# Bacillus subtilis ypeB (Sporulation protein YpeB)

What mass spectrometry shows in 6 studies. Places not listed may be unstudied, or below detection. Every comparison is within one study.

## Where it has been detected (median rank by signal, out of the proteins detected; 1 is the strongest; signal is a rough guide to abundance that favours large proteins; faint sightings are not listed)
  spores [rank 49 of 1500 (2 studies, 22 to 76)]
  spores and germinating cells [rank 56 of 1500 (1 study)]
  cultured cells [rank 930 of 1700 (2 studies, 550 to 1300)]

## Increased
  20 h vs 8 h of biofilm growth, in pellicle biofilm of Bacillus subtilis NCIB 3610: quantified only in 20 h (n=3)
  32 h vs 8 h of biofilm growth, in pellicle biofilm of Bacillus subtilis NCIB 3610: quantified only in 32 h (n=3)